Asn-Gln

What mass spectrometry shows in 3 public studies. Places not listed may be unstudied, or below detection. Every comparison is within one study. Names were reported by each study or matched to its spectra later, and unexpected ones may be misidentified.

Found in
jejunum lumen (Homo sapiens) — 1 study
intestinal lumen (Homo sapiens) — 1 study
stool (Homo sapiens) — 1 study
cecal contents (Mus musculus) — 1 study
cecal contents (Mus musculus with Eggerthella lenta) — 1 study
large intestine contents (Mus musculus) — 1 study
large intestine contents (Mus musculus with Eggerthella lenta) — 1 study
small intestine contents (Mus musculus) — 1 study
small intestine contents (Mus musculus with Eggerthella lenta) — 1 study